# hmgb2 – High mobility group box 2 in Xenopus tropicalis

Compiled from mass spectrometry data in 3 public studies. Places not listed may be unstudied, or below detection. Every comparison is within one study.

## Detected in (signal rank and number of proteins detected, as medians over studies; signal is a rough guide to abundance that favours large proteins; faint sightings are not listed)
stratum corneum [#93 of 290 (1 study)]
embryo [#570 of 1900 (1 study)]
toe tip [#1000 of 2300 (1 study)]
back skin [#1000 of 2100 (1 study)]
toe tip with claw [#1400 of 2100 (1 study)]